== Sf3a1, Splicing factor 3A subunit 1, Drosophila melanogaster [Q9VEP9] ==

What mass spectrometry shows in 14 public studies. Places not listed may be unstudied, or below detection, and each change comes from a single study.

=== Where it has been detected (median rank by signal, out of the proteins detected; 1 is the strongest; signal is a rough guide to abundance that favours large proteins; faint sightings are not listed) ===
• embryo	#970 of 1600 (1 study)
• S2R+ cells	#1600 of 4200 (1 study)
• prepupa	#2100 of 6900 (1 study)
• head	#2300 of 5300 (3 studies, 1900 to 3000)
• larva	#2500 of 5100 (2 studies, 2000 to 2900)
• testis	#2800 of 5700 (1 study)

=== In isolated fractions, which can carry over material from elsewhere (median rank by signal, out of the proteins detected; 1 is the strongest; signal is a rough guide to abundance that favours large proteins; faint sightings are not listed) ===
• embryo, nucleus	#310 of 3600 (1 study)
• Kc167 cells, nucleus	#600 of 3600 (1 study)
• S2 cells, lipid droplets	#880 of 4100 (1 study)
• L2-4 cells, final pellet	#980 of 3300 (1 study)

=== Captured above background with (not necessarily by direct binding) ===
• NeutrAvidin pull-downs of biotinylated proteins from fat body of Drosophila melanogaster larvae 6 h after wing imaginal disc ablation; cytosolic V5-TurboID vs lacZ without TurboID: 15x (n=3)
• NeutrAvidin pull-downs of biotinylated proteins from fat body of Drosophila melanogaster larvae 0 h after wing imaginal disc ablation; cytosolic V5-TurboID vs lacZ without TurboID: 2.7x (n=3)
• NeutrAvidin pull-downs of biotinylated proteins from fat body of non-ablated Drosophila melanogaster larvae, sampled at the 0 h time point; cytosolic V5-TurboID vs lacZ without TurboID: quantified only in cytosolic V5-TurboID (n=3)
• oligo-dT polyA+ RNA pull-downs from Drosophila S2 cells; UV crosslinked vs non-crosslinked: 6.2x (n=3)